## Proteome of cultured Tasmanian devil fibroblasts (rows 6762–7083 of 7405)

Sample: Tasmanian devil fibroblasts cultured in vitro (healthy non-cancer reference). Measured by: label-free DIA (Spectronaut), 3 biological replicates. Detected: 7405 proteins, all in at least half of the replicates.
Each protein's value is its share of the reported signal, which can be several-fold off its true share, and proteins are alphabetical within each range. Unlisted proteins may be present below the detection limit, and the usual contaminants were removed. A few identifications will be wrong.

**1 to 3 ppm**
Calx-beta domain-containing protein (A0A7N4NFJ0); BMERB domain-containing protein (A0A7N4NGZ0); DENN domain containing 1A (A0A7N4NZY0); LDL receptor related protein 8 (A0A7N4P8P5); TFIIS-type domain-containing protein (A0A7N4P8U5); Uncharacterized protein (A0A7N4PFS1); TOG domain-containing protein (A0A7N4PH94); AH domain-containing protein (A0A7N4PQV6); DUF4211 domain-containing protein (A0A7N4PTC1); Protein MIS12 homolog (A0A7N4PWM5); WW domain containing oxidoreductase (A0A7N4UYM5); Aminotransferase class I/classII domain-containing protein (AADAT); Actin related protein 5 (ACTR5); Actin-related protein 8 (ACTR8); ADAM metallopeptidase with thrombospondin type 1 motif 14 (ADAMTS14); ArfGAP with dual PH domains 1 (ADAP1); tRNA-specific adenosine deaminase 2 (ADAT2); Adhesion G protein-coupled receptor L3 (ADGRL3); Aftiphilin (AFTPH); Agrin (AGRN); Activator of Hsp90 ATPase AHSA1-like N-terminal domain-containing protein (AHSA2P); A kinase-anchoring proteins AKAP-5 and AKAP-12 calmodulin (CaM)-binding domain-containing protein (AKAP12); A-kinase anchoring protein 8 (AKAP8); AlkB homolog 1, histone H2A dioxygenase (ALKBH1).
Arachidonate 5-lipoxygenase (ALOX5); AMMECR1 domain-containing protein (AMMECR1); Antagonist of mitotic exit network 1 homolog (AMN1); Ankyrin repeat domain 10 (ANKRD10); Ankyrin repeat domain 49 (ANKRD49); Rho GTPase activating protein 39 (ARHGAP39); Ankyrin repeat and SOCS box containing 7 (ASB7); Autophagy related 16 like 2 (ATG16L2); Ataxin 1 (ATXN1); Ataxin-7-like protein 3 (ATXN7L3); 5-azacytidine induced 2 (AZI2); Beta-1,4 N-acetylgalactosaminyltransferase (B4GALNT1); Beta-1,4-galactosyltransferase (B4GALT5); Protein BANP (BANP); BRCA1 associated RING domain 1 (BARD1); Bardet-Biedl syndrome 7 protein homolog (BBS7); BBX high mobility group box domain containing (BBX); BCAR3 adaptor protein, NSP family member (BCAR3); Brain enriched myelin associated protein 1 (BCAS1); BCL9 transcription coactivator (BCL9); BCLAF1 and THRAP3 family member 3 (BCLAF3); Bromodomain containing 7 (BRD7); Bromodomain containing 9 (BRD9); Chromosome 16 open reading frame 87 (C16orf87).
Chromosome 18 open reading frame 25 (C18orf25); Chromosome 3 open reading frame 38 (C3orf38); Calcineurin-binding protein cabin-1 MEF2-binding domain-containing protein (CABIN1); Calcium channel flower domain containing 1 (CACFD1); CDK2 associated cullin domain 1 (CACUL1); Calcium binding and coiled-coil domain 2 (CALCOCO2); Calmodulin-lysine N-methyltransferase (CAMKMT); Calcium activated nucleotidase 1 (CANT1); Protein CASC3 (CASC3); CASK interacting protein 2 (CASKIN2); Cytosolic arginine sensor for mTORC1 subunit 2 (CASTOR2); Coiled-coil domain containing 186 (CCDC186); Cyclin L2 (CCNL2); Cyclin T2 (CCNT2); Centriolar coiled-coil protein 110 (CCP110); PP1-binding domain-containing protein (CDCA2); Cyclin dependent kinase 12 (CDK12); Cyclin dependent kinase 8 (CDK8); Cerebellar degeneration related protein 2 (CDR2); Kinesin motor domain-containing protein (CENPE); Centromere protein M (CENPM); Centromere protein O (CENPO); Cytoskeleton-associated protein 2 C-terminal domain-containing protein (CKAP2); Cap-specific mRNA (nucleoside-2'-O-)-methyltransferase 2 (CMTR2).
Coronin (CORO2A); DNA-directed RNA polymerase III subunit RPC9 (CRCP); Catenin alpha like 1 (CTNNAL1); CWF19 like cell cycle control factor 2 (CWF19L2); Ig-like domain-containing protein (CXADR); UDENN domain-containing protein (DENND1A); DENN domain containing 2A (DENND2A); Discs large MAGUK scaffold protein 5 (DLG5); DnaJ heat shock protein family (Hsp40) member C28 (DNAJC28); 2'-deoxynucleoside 5'-phosphate N-hydrolase 1 (DNPH1); Dedicator of cytokinesis 10 (DOCK10); Dopey N-terminal domain-containing protein (DOP1B); tRNA-uridine aminocarboxypropyltransferase (DTWD1); E2F transcription factor 3 (E2F3); E2F transcription factor 4 (E2F4); EBF transcription factor 2 (EBF2); Eukaryotic elongation factor 2 kinase (EEF2K); Elongation of very long chain fatty acids protein 5 (ELOVL5); Essential meiotic structure-specific endonuclease 1 (EME1); Endonuclease (ENDOG); ERCC1-like central domain-containing protein (ERCC1); non-specific serine/threonine protein kinase (ERN1); Estrogen related receptor alpha (ESRRA); Ethanolamine kinase 1 (ETNK1).
[histone H3]-lysine(27) N-trimethyltransferase (EZH1); FAM20 C-terminal domain-containing protein (FAM20C); Family with sequence similarity 76 member A (FAM76A); Family with sequence similarity 83 member D (FAM83D); Family with sequence similarity 89 member A (FAM89A); FA complementation group D2 (FANCD2); FAST kinase domains 5 (FASTKD5); F-box protein 11 (FBXO11); FIG4 phosphoinositide 5-phosphatase (FIG4); peptidylprolyl isomerase (FKBP1B); FOS like 1, AP-1 transcription factor subunit (FOSL1); Fork-head domain-containing protein (FOXJ2); Forkhead box J3 (FOXJ3); Ribosome binding factor A (G3VCT0); Regulator of microtubule dynamics 2 (G3VEH0); UDENN domain-containing protein (G3X386); Polypeptide N-acetylgalactosaminyltransferase (GALNT11); Flap endonuclease GEN chromatin organization modifier domain-containing protein (GEN1); GDNF/GAS1 domain-containing protein (GFRA3); DNA replication complex GINS protein PSF2 (GINS2); Guanine nucleotide-binding protein subunit gamma (GNG5); GPALPP motifs-containing protein 1 (GPALPP1); G-patch domain containing 1 (GPATCH1); Glycerophosphocholine phosphodiesterase 1 (GPCPD1).
Gasdermin E (GSDME); General transcription factor IIIA (GTF3A); General transcription factor IIIC subunit 3 (GTF3C3); General transcription factor IIIC subunit 6 (GTF3C6); GTP binding elongation factor GUF1 (GUF1); HAUS augmin like complex subunit 2 (HAUS2); HAUS augmin-like complex subunit 8 (HAUS8); HECT-type E3 ubiquitin transferase (HECW2); Helicase, lymphoid specific (HELLS); HECT and RLD domain containing E3 ubiquitin protein ligase family member 1 (HERC1); HID1 domain containing (HID1); Huntingtin interacting protein 1 related (HIP1R); 3-hydroxy-3-methylglutaryl coenzyme A reductase (HMGCR); Hermansky-Pudlak syndrome 5 protein homolog (HPS5); HtrA serine peptidase 3 (HTRA3); Sulfatase N-terminal domain-containing protein (IDS); Intraflagellar transport 172 (IFT172); Intraflagellar transport protein 46 homolog (IFT46); Intraflagellar transport 88 (IFT88); SEFIR domain-containing protein (IL17RA); Interleukin 1 receptor accessory protein (IL1RAP); Interleukin 34 (IL34); Protein IMPACT (IMPACT); Inhibin beta A chain (INHBA).
Interleukin 1 receptor associated kinase 1 (IRAK1); Histone acetyltransferase (KAT8); [histone H3]-trimethyl-L-lysine(9) demethylase (KDM4A); [histone H3]-trimethyl-L-lysine(27) demethylase (KDM6A); Kinesin-like protein (KIFC3); Kelch like family member 28 (KLHL28); Histone-lysine N-methyltransferase (KMT2A); Knl1 C-terminal RWD domain-containing protein (KNL1); KRIT1 ankyrin repeat containing (KRIT1); Keratin 19 (KRT19); Ligand dependent nuclear receptor corepressor (LCOR); DNA ligase (LIG4); Lin-9 DREAM MuvB core complex component (LIN9); Lipoyltransferase 1 (LIPT1); 2-iminobutanoate/2-iminopropanoate deaminase (LOC100913235); RNA helicase (LOC100914020); Uncharacterized protein (LOC100920600); separase (LOC100921010); selenide, water dikinase (LOC100921663); Protein bicaudal D homolog 2-like (LOC100924694); Caspase 6 (LOC100930545); C2H2-type domain-containing protein (LOC105749457); Uncharacterized protein (LOC111718933); Lysyl oxidase homolog (LOXL4).
Ligand dependent nuclear receptor interacting factor 1 (LRIF1); Leucine rich repeat containing 1 (LRRC1); LSM10, U7 small nuclear RNA associated (LSM10); Leucine zipper putative tumor suppressor 2 (LZTS2); Macrophage immunometabolism regulator (MACIR); Mitochondrial assembly of ribosomal large subunit 1 (MALSU1); Alpha-mannosidase (MAN2A2); Mitogen-activated protein kinase 8 interacting protein 3 (MAPK8IP3); Membrane associated ring-CH-type finger 7 (MARCHF7); VOC domain-containing protein (MCEE); Microspherule protein 1 (MCRS1); TLDc domain-containing protein (MEAK7); Mediator of RNA polymerase II transcription subunit 7 (MED7); Mex-3 RNA binding family member C (MEX3C); Ubiquitin carboxyl-terminal hydrolase (MINDY2); DNA mismatch repair protein S5 domain-containing protein (MLH1); MPV17 mitochondrial inner membrane protein like 2 (MPV17L2); Myocardin related transcription factor A (MRTFA); MSL complex subunit 1 (MSL1); MYB proto-oncogene like 2 (MYBL2); Glutamine-dependent NAD(+) synthetase (NADSYN1); Nuclear receptor coactivator 6 (NCOA6); NADPH-dependent diflavin oxidoreductase 1 (NDOR1); [heparan sulfate]-glucosamine N-sulfotransferase (NDST2).
Nuclear factor of activated T cells 5 (NFAT5); Nuclear transcription factor, X-box binding like 1 (NFXL1); Nuclear receptor subfamily 2 group F member 1 (NR2F1); Non-structural maintenance of chromosomes element 1 homolog (NSMCE1); NOP2/Sun RNA methyltransferase 6 (NSUN6); N-terminal asparagine amidase (NTAN1); NUBP iron-sulfur cluster assembly factor, mitochondrial (NUBPL); ORC ubiquitin ligase 1 (OBI1); Outer dense fiber of sperm tails 2 (ODF2); Opioid growth factor receptor like 1 (OGFRL1); OMA1 zinc metallopeptidase (OMA1); Oxysterol-binding protein (OSBPL7); Pappalysin 1 (PAPPA); Progestin and adipoQ receptor family member 4 (PAQR4); Protein-L-isoaspartate (D-aspartate) O-methyltransferase domain containing 2 (PCMTD2); Phosphodiesterase (PDE1B); PDZ and LIM domain 3 (PDLIM3); PDZ domain containing ring finger 3 (PDZRN3); Peroxisome biogenesis factor 2 (PEX2); GPI inositol-deacylase (PGAP1); PHD finger protein 1 (PHF1); N-acetylglucosaminylphosphatidylinositol deacetylase (PIGL); GPI mannosyltransferase 1 (PIGM); phosphatidylinositol-4,5-bisphosphate 3-kinase (PIK3CD).
phospholipase A2 (PLA2G6); 1-alkyl-2-acetylglycerophosphocholine esterase (PLA2G7); Phosphoinositide phospholipase C (PLCD3); Pleckstrin homology, MyTH4 and FERM domain containing H3 (PLEKHH3); Pleckstrin homology domain containing O1 (PLEKHO1); Plexin B3 (PLXNB3); Patatin like phospholipase domain containing 8 (PNPLA8); POC1 centriolar protein A (POC1A); Ribonuclease P/MRP protein subunit POP5 (POP5); Ribonuclease P protein subunit p20 (POP7); Protein phosphatase, Mg2+/Mn2+ dependent 1E (PPM1E); Protein phosphatase 1 regulatory subunit 9A (PPP1R9A); Serine/threonine-protein phosphatase 2A regulatory subunit B'' subunit gamma (PPP2R3C); Serine/threonine-protein phosphatase (PPP3CC); PR/SET domain 2 (PRDM2); Protein arginine methyltransferase 6 (PRMT6); Presenilin (PSEN2); Protein tyrosine phosphatase 4A3 (PTP4A3); Peptidyl-tRNA hydrolase 1 homolog (PTRH1); PWWP domain containing 2A (PWWP2A); RAB11 family interacting protein 2 (RAB11FIP2); Ribonucleoprotein, PTB binding 2 (RAVER2); RB binding protein 9, serine hydrolase (RBBP9); Probable RNA-binding protein 46 (RBM46).
Ring finger and CHY zinc finger domain containing 1 (RCHY1); RCSD domain containing 1 (RCSD1); RELT like 1 (RELL1); Rieske Fe-S domain containing (RFESD); Regulatory factor X1 (RFX1); Regulator of G protein signaling 19 (RGS19); Ras homolog family member Q (RHOQ); Ras and Rab interactor 2 (RIN2); Required for meiotic nuclear division 1 homolog (RMND1); Ring finger protein 213 (RNF213); RNA polymerase II subunit B1 CTD phosphatase RPAP2 homolog (RPAP2); Ring finger and SPRY domain containing 1 (RSPRY1); RWD domain-containing protein 3 (RWDD3); Sarcosine dehydrogenase (SARDH); Spermidine/spermine N1-acetyltransferase family member 2 (SAT2); Secretory carrier-associated membrane protein (SCAMP2); S-phase cyclin A associated protein in the ER (SCAPER); Scm polycomb group protein homolog 1 (SCMH1); Succinate dehydrogenase assembly factor 4, mitochondrial (SDHAF4); Sideroflexin 4 (SFXN4); SH3 domain binding glutamate rich protein (SH3BGR); SH3 domain containing 19 (SH3D19); SNF2 histone linker PHD RING helicase (SHPRH); Sirtuin 1 (SIRT1).
Solute carrier family 25 member 14 (SLC25A14); Major facilitator superfamily (MFS) profile domain-containing protein (SLC2A13); Solute carrier family 2, facilitated glucose transporter member 4 (SLC2A4); Solute carrier family 35 member B4 (SLC35B4); Amino acid transporter transmembrane domain-containing protein (SLC36A1); Solute carrier family 5 member 3 (SLC5A3); Sodium/hydrogen exchanger (SLC9A9); Multifunctional fusion protein (SNAP25); Synaptosome associated protein 91 (SNAP91); Protein Spindly (SPDL1); Sphingolipid transporter 1 (putative) (SPNS1); Spondin-1 (SPON1); STING ER exit protein (STEEP1); Stomatin like 1 (STOML1); Synaptopodin 2 (SYNPO2); Transcriptional adapter (TADA2B); TATA-box binding protein associated factor 6 like (TAF6L); TBC1 domain family member 20 (TBC1D20); Endonuclease/exonuclease/phosphatase domain-containing protein (TDP2); Tudor domain containing 1 (TDRD1); Tectonin beta-propeller repeat-containing protein 1 (TECPR1); Transcription factor EB (TFEB); THAP domain containing 12 (THAP12); Peptidase C1A papain C-terminal domain-containing protein (TINAGL1).
Transmembrane and coiled-coil domains 3 (TMCO3); Transmembrane and coiled-coil domains 6 (TMCO6); Transmembrane protein 229A (TMEM229A); Trinucleotide repeat containing adaptor 6B (TNRC6B); Trafficking protein particle complex subunit 6A (TRAPPC6A); tRNA aspartic acid methyltransferase 1 (TRDMT1); Thiosulfate sulfurtransferase like domain containing 2 (TSTD2); Tetratricopeptide repeat domain 14 (TTC14); Uncharacterized protein (TTC33); Tetratricopeptide repeat domain 39C (TTC39C); Gamma-tubulin complex component (TUBGCP5); HECT-type E3 ubiquitin transferase (UBE3B); Ubiquitin protein ligase E3 component n-recognin 7 (UBR7); Netrin receptor UNC5 (UNC5B); UPF3A regulator of nonsense mediated mRNA decay (UPF3A); Ubiquitin carboxyl-terminal hydrolase (USP22); ubiquitinyl hydrolase 1 (USP33); Vascular endothelial growth factor C (VEGFC); Vacuolar protein sorting 13 homolog B (VPS13B); WW domain containing adaptor with coiled-coil (WAC); Wiskott-Aldrich syndrome protein family member (WASF1); WD repeat containing, antisense to TP73 (WRAP73); XPC complex subunit, DNA damage recognition and repair factor (XPC); Zinc finger and BTB domain containing 21 (ZBTB21).
Zinc finger CCHC-type containing 9 (ZCCHC9); Zinc finger AN1-type containing 5 (ZFAND5); Zinc fingers and homeoboxes 1 (ZHX1); Zinc finger protein 24 (ZNF24); Zinc finger protein 318 (ZNF318); Zinc finger protein 384 (ZNF384); Zinc finger protein 644 (ZNF644); Zinc finger protein 654 (ZNF654); Zinc finger protein 668 (ZNF668); Zinc finger HIT-type containing 1 (ZNHIT1).